VIT_11s0016g04970, NADH-cytochrome b5 reductase, Vitis vinifera

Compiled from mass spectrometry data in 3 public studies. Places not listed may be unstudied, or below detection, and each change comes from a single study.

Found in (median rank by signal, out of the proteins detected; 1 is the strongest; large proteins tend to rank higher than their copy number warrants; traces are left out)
- leaf petiole (Vitis vinifera with Grapevine red blotch virus); rank 260 of 4000 (1 study)
- berry skin (Vitis vinifera with Vitis labrusca); rank 130 of 820 (1 study)
- leaf petiole; rank 360 of 3900 (1 study)
- berry skin; rank 200 of 1000 (1 study)
- berry skin (Vitis vinifera with Vitis berlandieri with Vitis riparia); rank 220 of 1000 (1 study)
- leaf (Vitis vinifera with Grapevine red blotch virus); rank 490 of 3000 (1 study)
- berry mesocarp; rank 330 of 1400 (1 study)
- leaf; rank 490 of 2900 (1 study)
- young leaf; rank 810 of 2400 (1 study)
- young leaf (Vitis vinifera with Grapevine red blotch virus); rank 850 of 2400 (1 study)